# Cricetulus griseus I79_006369 rRNA adenine N(6)-methyltransferase [G3H7N4]

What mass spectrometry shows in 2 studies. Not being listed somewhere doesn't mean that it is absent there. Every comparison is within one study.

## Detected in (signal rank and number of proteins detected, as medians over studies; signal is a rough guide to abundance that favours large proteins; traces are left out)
• CHO-K1GS cells: no. 2200 of 4700 (1 study)
• CHO-K1 cells: no. 3300 of 5500 (1 study)

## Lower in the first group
• non-antibody-producing CHO-K1GS cells grown in shake-flask culture | stationary phase (168 h) vs exponential growth phase (96 h) | 1.7× (n=4)